## Proteins of normal stroma microdissected from human fallopian tubes (1 to 296 of 5047)

Stroma is the connective tissue under the tube epithelium, made of fibroblasts, smooth muscle, vessels and extracellular matrix. Regions of normal-appearing stroma were laser-microdissected from tube sections of women with precursor lesions and/or high-grade serous carcinoma.

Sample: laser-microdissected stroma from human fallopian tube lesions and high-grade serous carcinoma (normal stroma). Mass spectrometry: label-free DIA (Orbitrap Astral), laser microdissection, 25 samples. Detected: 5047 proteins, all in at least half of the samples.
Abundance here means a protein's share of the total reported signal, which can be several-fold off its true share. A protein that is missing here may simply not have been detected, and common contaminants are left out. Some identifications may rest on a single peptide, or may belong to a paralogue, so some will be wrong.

| rank | symbol | protein | abundance (%) |
| --- | --- | --- | --- |
| 1 | H4C1 | Histone H4 | 2.5 |
| 2 | COL1A2 | Collagen alpha-2(I) chain | 2.4 |
| 3 | COL1A1 | Collagen alpha-1(I) chain | 2.3 |
| 4 | COL6A3 | Collagen alpha-3(VI) chain | 1.9 |
| 5 | LUM | Lumican | 1.7 |
| 6 | COL6A2 | Collagen alpha-2(VI) chain | 1.7 |
| 7 | TGM2 | Protein-glutamine gamma-glutamyltransferase 2 | 1.5 |
| 8 | H2AC20/H2AC18 | Histone H2A type 2-C | 1.3 |
| 9 | OGN | Mimecan | 1.2 |
| 10 | DCN | Decorin | 1.1 |
| 11 | VIM | Vimentin | 1.1 |
| 12 | POSTN | Periostin | 1 |
| 13 | FBN1 | Fibrillin-1 | 1 |
| 14 | H1-4 | Histone H1.4 | 0.97 |
| 15 | ACTB/ACTG1 | Actin, cytoplasmic 1 | 0.88 |
| 16 | IGHG1 | Immunoglobulin heavy constant gamma 1 | 0.72 |
| 17 | LMNA | Prelamin-A/C | 0.72 |
| 18 | COL21A1 | Collagen alpha-1(XXI) chain | 0.69 |
| 19 | HSPB1 | Heat shock protein beta-1 | 0.64 |
| 20 | COL6A1 | Collagen alpha-1(VI) chain | 0.53 |
| 21 | ACTG2 | Actin, gamma-enteric smooth muscle | 0.52 |
| 22 | TUBB | Tubulin beta chain | 0.5 |
| 23 | TF | Serotransferrin | 0.5 |
| 24 | ANXA5 | Annexin A5 | 0.49 |
| 25 | HSPA8 | Heat shock cognate 71 kDa protein | 0.44 |
| 26 | C3 | Complement C3 | 0.41 |
| 27 | SERPINA1 | Alpha-1-antitrypsin | 0.39 |
| 28 | HNRNPA2B1 | Heterogeneous nuclear ribonucleoproteins A2/B1 | 0.37 |
| 29 | TUBA1A | Tubulin alpha-1A chain | 0.37 |
| 30 | APOA1 | Apolipoprotein A-I | 0.37 |
| 31 | IGHG2 | Immunoglobulin heavy constant gamma 2 | 0.36 |
| 32 | HSPA1A/HSPA1B | Heat shock 70 kDa protein 1A | 0.36 |
| 33 | TUBB4B | Tubulin beta-4B chain | 0.34 |
| 34 | ALDH1A1 | Aldehyde dehydrogenase 1A1 | 0.33 |
| 35 | FLNA | Filamin-A | 0.32 |
| 36 | HSP90AB1 | Heat shock protein HSP 90-beta | 0.32 |
| 37 | FGB | Fibrinogen beta chain | 0.31 |
| 38 | KRT19 | Keratin, type I cytoskeletal 19 | 0.31 |
| 39 | PRDX1 | Peroxiredoxin-1 | 0.3 |
| 40 | DES | Desmin | 0.29 |
| 41 | HSP90AA1 | Heat shock protein HSP 90-alpha | 0.29 |
| 42 | EMILIN1 | EMILIN-1 | 0.28 |
| 43 | HSP90B1 | Endoplasmin | 0.27 |
| 44 | ENO1 | Alpha-enolase | 0.26 |
| 45 | TAGLN | Transgelin | 0.26 |
| 46 | GNAI2 | Guanine nucleotide-binding protein G(i) subunit alpha-2 | 0.25 |
| 47 | MSN | Moesin | 0.25 |
| 48 | IGHA1 | Immunoglobulin heavy constant alpha 1 | 0.25 |
| 49 | PRDX6 | Peroxiredoxin-6 | 0.25 |
| 50 | COL3A1 | Collagen alpha-1(III) chain | 0.24 |
| 51 | IGKC | Immunoglobulin kappa constant | 0.24 |
| 52 | MYH11 | Myosin-11 | 0.23 |
| 53 | COL14A1 | Collagen alpha-1(XIV) chain | 0.23 |
| 54 | ACTN4 | Alpha-actinin-4 | 0.23 |
| 55 | MYL6 | Myosin light polypeptide 6 | 0.22 |
| 56 | PKM | Pyruvate kinase PKM | 0.22 |
| 57 | KRT8 | Keratin, type II cytoskeletal 8 | 0.22 |
| 58 | APOC3 | Apolipoprotein C-III | 0.21 |
| 59 | ANXA2 | Annexin A2 | 0.21 |
| 60 | CKB | Creatine kinase B-type | 0.21 |
| 61 | FTH1 | Ferritin heavy chain | 0.21 |
| 62 | H1-0 | Histone H1.0 | 0.2 |
| 63 | ATP5F1B | ATP synthase F(1) complex subunit beta, mitochondrial | 0.19 |
| 64 | PGRMC1 | Membrane-associated progesterone receptor component 1 | 0.19 |
| 65 | RPL6 | Large ribosomal subunit protein eL6 | 0.19 |
| 66 | SERPINC1 | Antithrombin-III | 0.19 |
| 67 | PFN1 | Profilin-1 | 0.19 |
| 68 | PLEC | Plectin | 0.19 |
| 69 | ATP5F1A | ATP synthase F(1) complex subunit alpha, mitochondrial | 0.18 |
| 70 | GAPDH | Glyceraldehyde-3-phosphate dehydrogenase | 0.17 |
| 71 | HP | Haptoglobin | 0.17 |
| 72 | PPIB | Peptidyl-prolyl cis-trans isomerase B | 0.17 |
| 73 | S100A9 | Protein S100-A9 | 0.17 |
| 74 | AHNAK | Neuroblast differentiation-associated protein AHNAK | 0.17 |
| 75 | PPIA | Peptidyl-prolyl cis-trans isomerase A | 0.16 |
| 76 | IDH1 | Isocitrate dehydrogenase [NADP] cytoplasmic | 0.16 |
| 77 | ANXA6 | Annexin A6 | 0.16 |
| 78 | IGKV3-20 | Immunoglobulin kappa variable 3-20 | 0.16 |
| 79 | TGFBI | Transforming growth factor-beta-induced protein ig-h3 | 0.16 |
| 80 | VCL | Vinculin | 0.16 |
| 81 | CLTC | Clathrin heavy chain 1 | 0.15 |
| 82 | YWHAZ | 14-3-3 protein zeta/delta | 0.15 |
| 83 | CAVIN1 | Caveolae-associated protein 1 | 0.15 |
| 84 | MYH9 | Myosin-9 | 0.15 |
| 85 | FGG | Fibrinogen gamma chain | 0.14 |
| 86 | H2AZ1/H2AZ2 | Histone H2A.Z | 0.14 |
| 87 | SRSF3 | Serine/arginine-rich splicing factor 3 | 0.14 |
| 88 | TPM4 | Tropomyosin alpha-4 chain | 0.14 |
| 89 | CP | Ceruloplasmin | 0.14 |
| 90 | IGKV3D-11/IGKV3-11 | Immunoglobulin kappa variable 3D-11 | 0.14 |
| 91 | EHD2 | EH domain-containing protein 2 | 0.14 |
| 92 | CSRP1 | Cysteine and glycine-rich protein 1 | 0.14 |
| 93 | RPS6 | Small ribosomal subunit protein eS6 | 0.14 |
| 94 | FGA | Fibrinogen alpha chain | 0.13 |
| 95 | C4A | Complement C4-A | 0.13 |
| 96 | RPS9 | Small ribosomal subunit protein uS4 | 0.13 |
| 97 | COL18A1 | Collagen alpha-1(XVIII) chain | 0.13 |
| 98 | MYADM | Myeloid-associated differentiation marker | 0.13 |
| 99 | TMEM109 | Voltage-gated monoatomic cation channel TMEM109 | 0.13 |
| 100 | HSPA5 | Endoplasmic reticulum chaperone BiP | 0.12 |
| 101 | PEBP1 | Phosphatidylethanolamine-binding protein 1 | 0.12 |
| 102 | LASP1 | LIM and SH3 domain protein 1 | 0.12 |
| 103 | PGK1 | Phosphoglycerate kinase 1 | 0.12 |
| 104 | GSTP1 | Glutathione S-transferase P | 0.12 |
| 105 | FN1 | Fibronectin | 0.12 |
| 106 | CANX | Calnexin | 0.12 |
| 107 | HSPG2 | Basement membrane-specific heparan sulfate proteoglycan core protein | 0.12 |
| 108 | LMNB2 | Lamin-B2 | 0.12 |
| 109 | DDX39B | Spliceosome RNA helicase DDX39B | 0.12 |
| 110 | TUBA4A | Tubulin alpha-4A chain | 0.12 |
| 111 | CLU | Clusterin | 0.12 |
| 112 | ARL6IP5 | PRA1 family protein 3 | 0.12 |
| 113 | UBB/UBC/RPS27A/… | Polyubiquitin-B | 0.12 |
| 114 | VTN | Vitronectin | 0.12 |
| 115 | H2BC11/H2BC17/H2BC3/… | Histone H2B type 1-J | 0.12 |
| 116 | COL4A2 | Collagen alpha-2(IV) chain | 0.12 |
| 117 | PRELP | Prolargin | 0.12 |
| 118 | ALDOA | Fructose-bisphosphate aldolase A | 0.12 |
| 119 | TNXB | Tenascin-X | 0.12 |
| 120 | HSPB6 | Heat shock protein beta-6 | 0.12 |
| 121 | RNH1 | Ribonuclease inhibitor | 0.11 |
| 122 | BANF1 | Barrier-to-autointegration factor | 0.11 |
| 123 | RACK1 | Small ribosomal subunit protein RACK1 | 0.11 |
| 124 | SOD3 | Extracellular superoxide dismutase [Cu-Zn] | 0.11 |
| 125 | HNRNPA1 | Heterogeneous nuclear ribonucleoprotein A1 | 0.11 |
| 126 | CALD1 | Caldesmon | 0.11 |
| 127 | TPM1 | Tropomyosin alpha-1 chain | 0.11 |
| 128 | SHROOM4 | Protein Shroom4 | 0.11 |
| 129 | TPI1 | Triosephosphate isomerase | 0.11 |
| 130 | RPL13 | Large ribosomal subunit protein eL13 | 0.11 |
| 131 | FTL | Ferritin light chain | 0.1 |
| 132 | DLST | Dihydrolipoyllysine-residue succinyltransferase component of 2-oxoglutarate dehydrogenase complex, mitochondrial | 0.1 |
| 133 | HNRNPA3 | Heterogeneous nuclear ribonucleoprotein A3 | 0.1 |
| 134 | IGKV3-7/IGKV3D-7/IGKV3-15 | Probable non-functional immunoglobulin kappa variable 3-7 | 0.1 |
| 135 | GNB2 | Guanine nucleotide-binding protein G(I)/G(S)/G(T) subunit beta-2 | 0.1 |
| 136 | ORM1 | Alpha-1-acid glycoprotein 1 | 0.1 |
| 137 | CFL1 | Cofilin-1 | 0.1 |
| 138 | ARF4 | ADP-ribosylation factor 4 | 0.1 |
| 139 | HP1BP3 | Heterochromatin protein 1-binding protein 3 | 0.1 |
| 140 | APOA4 | Apolipoprotein A-IV | 0.1 |
| 141 | S100A8 | Protein S100-A8 | 0.1 |
| 142 | WDR1 | WD repeat-containing protein 1 | 0.1 |
| 143 | HNRNPC | Heterogeneous nuclear ribonucleoproteins C1/C2 | 0.099 |
| 144 | HPX | Hemopexin | 0.098 |
| 145 | RAB7A | Ras-related protein Rab-7a | 0.097 |
| 146 | SERPING1 | Plasma protease C1 inhibitor | 0.097 |
| 147 | IGKV4-1 | Immunoglobulin kappa variable 4-1 | 0.096 |
| 148 | RPL27A | Large ribosomal subunit protein uL15 | 0.096 |
| 149 | NCL | Nucleolin | 0.095 |
| 150 | LYZ | Lysozyme C | 0.095 |
| 151 | RBP1 | Retinol-binding protein 1 | 0.095 |
| 152 | EPHX1 | Epoxide hydrolase 1 | 0.095 |
| 153 | MYL12B/MYL12A | Myosin regulatory light chain 12B | 0.095 |
| 154 | TXN | Thioredoxin | 0.094 |
| 155 | HNRNPD | Heterogeneous nuclear ribonucleoprotein D0 | 0.093 |
| 156 | RPN1 | Dolichyl-diphosphooligosaccharide--protein glycosyltransferase subunit 1 | 0.092 |
| 157 | H1-10 | Histone H1.10 | 0.092 |
| 158 | RPL18 | Large ribosomal subunit protein eL18 | 0.091 |
| 159 | RPL23A | Large ribosomal subunit protein uL23 | 0.091 |
| 160 | OLFML1 | Olfactomedin-like protein 1 | 0.091 |
| 161 | H3-7 | Histone H3-7 | 0.09 |
| 162 | AOC3 | Amine oxidase [copper-containing] 3 | 0.09 |
| 163 | DNPEP | Aspartyl aminopeptidase | 0.09 |
| 164 | CNN1 | Calponin-1 | 0.088 |
| 165 | ALDH1A2 | Retinal dehydrogenase 2 | 0.088 |
| 166 | LCP1 | Plastin-2 | 0.087 |
| 167 | BGN | Biglycan | 0.087 |
| 168 | OVGP1 | Oviduct-specific glycoprotein | 0.086 |
| 169 | HSPA9 | Stress-70 protein, mitochondrial | 0.086 |
| 170 | PDIA3 | Protein disulfide-isomerase A3 | 0.086 |
| 171 | COL4A1 | Collagen alpha-1(IV) chain | 0.085 |
| 172 | IGHM | Immunoglobulin heavy constant mu | 0.085 |
| 173 | EEF2 | Elongation factor 2 | 0.085 |
| 174 | HSPE1 | 10 kDa heat shock protein, mitochondrial | 0.084 |
| 175 | TAGLN2 | Transgelin-2 | 0.084 |
| 176 | PHB1 | Prohibitin 1 | 0.084 |
| 177 | RPS18 | Small ribosomal subunit protein uS13 | 0.084 |
| 178 | MIF | Macrophage migration inhibitory factor | 0.083 |
| 179 | TALDO1 | Transaldolase | 0.083 |
| 180 | RPS3 | Small ribosomal subunit protein uS3 | 0.082 |
| 181 | UBA1 | Ubiquitin-like modifier-activating enzyme 1 | 0.082 |
| 182 | HNRNPK | Heterogeneous nuclear ribonucleoprotein K | 0.082 |
| 183 | H1-5 | Histone H1.5 | 0.081 |
| 184 | HNRNPM | Heterogeneous nuclear ribonucleoprotein M | 0.081 |
| 185 | MOXD1 | DBH-like monooxygenase protein 1 | 0.081 |
| 186 | PDLIM7 | PDZ and LIM domain protein 7 | 0.08 |
| 187 | SET | Protein SET | 0.08 |
| 188 | SELENBP1 | Methanethiol oxidase | 0.08 |
| 189 | CAPZA1 | F-actin-capping protein subunit alpha-1 | 0.08 |
| 190 | RAB33B | Ras-related protein Rab-33B | 0.079 |
| 191 | TTR | Transthyretin | 0.079 |
| 192 | TLN1 | Talin-1 | 0.079 |
| 193 | HLA-A | HLA class I histocompatibility antigen, A alpha chain | 0.078 |
| 194 | XRCC6 | X-ray repair cross-complementing protein 6 | 0.078 |
| 195 | KRT18 | Keratin, type I cytoskeletal 18 | 0.078 |
| 196 | RPS28 | Small ribosomal subunit protein eS28 | 0.078 |
| 197 | SPTBN1 | Spectrin beta chain, non-erythrocytic 1 | 0.078 |
| 198 | APEX1 | DNA repair nuclease/redox regulator APEX1 | 0.077 |
| 199 | RTN4 | Reticulon-4 | 0.076 |
| 200 | RPL4 | Large ribosomal subunit protein uL4 | 0.076 |
| 201 | SEPTIN7 | Septin-7 | 0.076 |
| 202 | HADHB | Trifunctional enzyme subunit beta, mitochondrial | 0.076 |
| 203 | STT3B | Dolichyl-diphosphooligosaccharide--protein glycosyltransferase subunit STT3B | 0.076 |
| 204 | NME1 | Nucleoside diphosphate kinase A | 0.076 |
| 205 | RPS8 | Small ribosomal subunit protein eS8 | 0.076 |
| 206 | RAN | GTP-binding nuclear protein Ran | 0.076 |
| 207 | DPYSL2 | Dihydropyrimidinase-related protein 2 | 0.075 |
| 208 | LAMB2 | Laminin subunit beta-2 | 0.075 |
| 209 | EIF4A1 | Eukaryotic initiation factor 4A-I | 0.075 |
| 210 | HNRNPR | Heterogeneous nuclear ribonucleoprotein R | 0.075 |
| 211 | RAP1B | Ras-related protein Rap-1b | 0.075 |
| 212 | ARPC4 | Actin-related protein 2/3 complex subunit 4 | 0.074 |
| 213 | TKT | Transketolase | 0.074 |
| 214 | LDHB | L-lactate dehydrogenase B chain | 0.074 |
| 215 | CFB | Complement factor B | 0.073 |
| 216 | HBD | Hemoglobin subunit delta | 0.073 |
| 217 | RBMX | RNA-binding motif protein, X chromosome | 0.073 |
| 218 | TAF15 | TATA-binding protein-associated factor 2N | 0.073 |
| 219 | PCBP1 | Poly(rC)-binding protein 1 | 0.072 |
| 220 | SOD2 | Superoxide dismutase [Mn], mitochondrial | 0.071 |
| 221 | PRDX3 | Thioredoxin-dependent peroxide reductase, mitochondrial | 0.07 |
| 222 | RPL12 | Large ribosomal subunit protein uL11 | 0.07 |
| 223 | SASH1 | SAM and SH3 domain-containing protein 1 | 0.07 |
| 224 | SLC25A3 | Solute carrier family 25 member 3 | 0.07 |
| 225 | GANAB | Neutral alpha-glucosidase AB | 0.069 |
| 226 | ARPC3 | Actin-related protein 2/3 complex subunit 3 | 0.069 |
| 227 | SUB1 | Activated RNA polymerase II transcriptional coactivator p15 | 0.069 |
| 228 | HNRNPU | Heterogeneous nuclear ribonucleoprotein U | 0.069 |
| 229 | SPTAN1 | Spectrin alpha chain, non-erythrocytic 1 | 0.069 |
| 230 | SNRPD3 | Small nuclear ribonucleoprotein Sm D3 | 0.069 |
| 231 | CAPS | Calcyphosin | 0.068 |
| 232 | SNRPD2 | Small nuclear ribonucleoprotein Sm D2 | 0.068 |
| 233 | MDH2 | Malate dehydrogenase, mitochondrial | 0.068 |
| 234 | ALDH2 | Aldehyde dehydrogenase, mitochondrial | 0.068 |
| 235 | SERPINA3 | Alpha-1-antichymotrypsin | 0.067 |
| 236 | RPS25 | Small ribosomal subunit protein eS25 | 0.067 |
| 237 | MACROH2A2 | Core histone macro-H2A.2 | 0.066 |
| 238 | RPL22 | Large ribosomal subunit protein eL22 | 0.066 |
| 239 | TRIM28 | Transcription intermediary factor 1-beta | 0.066 |
| 240 | LDHA | L-lactate dehydrogenase A chain | 0.066 |
| 241 | RPS16 | Small ribosomal subunit protein uS9 | 0.066 |
| 242 | DPYSL3 | Dihydropyrimidinase-related protein 3 | 0.066 |
| 243 | YWHAE | 14-3-3 protein epsilon | 0.066 |
| 244 | ACTR2 | Actin-related protein 2 | 0.066 |
| 245 | FLNC | Filamin-C | 0.066 |
| 246 | COL12A1 | Collagen alpha-1(XII) chain | 0.066 |
| 247 | CTSD | Cathepsin D | 0.066 |
| 248 | KCTD12 | BTB/POZ domain-containing protein KCTD12 | 0.065 |
| 249 | FBLL1 | RNA 2'-O-methyltransferase FBLL1 | 0.065 |
| 250 | CYB5R3 | NADH-cytochrome b5 reductase 3 | 0.065 |
| 251 | MDH1 | Malate dehydrogenase, cytoplasmic | 0.065 |
| 252 | A2M | Alpha-2-macroglobulin | 0.065 |
| 253 | MYL9 | Myosin regulatory light polypeptide 9 | 0.065 |
| 254 | S100A10 | Protein S100-A10 | 0.064 |
| 255 | EIF4H | Eukaryotic translation initiation factor 4H | 0.064 |
| 256 | APCS | Serum amyloid P-component | 0.064 |
| 257 | PPA1 | Inorganic pyrophosphatase | 0.064 |
| 258 | CAPNS1 | Calpain small subunit 1 | 0.064 |
| 259 | PDIA6 | Protein disulfide-isomerase A6 | 0.063 |
| 260 | GLO1 | Lactoylglutathione lyase | 0.063 |
| 261 | FKBP2 | Peptidyl-prolyl cis-trans isomerase FKBP2 | 0.062 |
| 262 | ORM2 | Alpha-1-acid glycoprotein 2 | 0.062 |
| 263 | DDX17 | Probable ATP-dependent RNA helicase DDX17 | 0.062 |
| 264 | MYO1C | Unconventional myosin-Ic | 0.062 |
| 265 | AHCY | Adenosylhomocysteinase | 0.062 |
| 266 | FSCN1 | Fascin | 0.061 |
| 267 | OLFML3 | Olfactomedin-like protein 3 | 0.061 |
| 268 | DSTN | Destrin | 0.06 |
| 269 | SEPTIN2 | Septin-2 | 0.06 |
| 270 | DHX9 | ATP-dependent RNA helicase A | 0.06 |
| 271 | AP2S1 | AP-2 complex subunit sigma | 0.06 |
| 272 | ST13 | Hsc70-interacting protein | 0.06 |
| 273 | SERPINH1 | Serpin H1 | 0.059 |
| 274 | TMEM43 | Transmembrane protein 43 | 0.059 |
| 275 | DDOST | Dolichyl-diphosphooligosaccharide--protein glycosyltransferase 48 kDa subunit | 0.059 |
| 276 | RPL7A | Large ribosomal subunit protein eL8 | 0.058 |
| 277 | ABHD14B | Putative protein-lysine deacylase ABHD14B | 0.058 |
| 278 | GDI2 | Rab GDP dissociation inhibitor beta | 0.058 |
| 279 | SYPL1 | Synaptophysin-like protein 1 | 0.058 |
| 280 | CBR1 | Carbonyl reductase [NADPH] 1 | 0.057 |
| 281 | TUFM | Elongation factor Tu, mitochondrial | 0.057 |
| 282 | PSME1 | Proteasome activator complex subunit 1 | 0.057 |
| 283 | YWHAB | 14-3-3 protein beta/alpha | 0.057 |
| 284 | RAB5C | Ras-related protein Rab-5C | 0.057 |
| 285 | CKAP4 | Cytoskeleton-associated protein 4 | 0.057 |
| 286 | XRCC5 | X-ray repair cross-complementing protein 5 | 0.056 |
| 287 | C9 | Complement component C9 | 0.056 |
| 288 | PRDX5 | Peroxiredoxin-5, mitochondrial | 0.056 |
| 289 | RPLP2 | Large ribosomal subunit protein P2 | 0.056 |
| 290 | PCYOX1 | Prenylcysteine oxidase 1 | 0.056 |
| 291 | APRT | Adenine phosphoribosyltransferase | 0.055 |
| 292 | PCBP2 | Poly(rC)-binding protein 2 | 0.055 |
| 293 | RPS14 | Small ribosomal subunit protein uS11 | 0.055 |
| 294 | H2AC21 | Histone H2A type 2-B | 0.055 |
| 295 | PLG | Plasminogen | 0.055 |
| 296 | KATNAL2 | Katanin p60 ATPase-containing subunit A-like 2 | 0.055 |

Fibrillar and microfibrillar collagens (types I and VI) and small leucine-rich proteoglycans such as lumican, decorin and mimecan rank near the top. Transferrin, immunoglobulins and fibrinogen are also prominent, reflecting blood plasma in the tissue.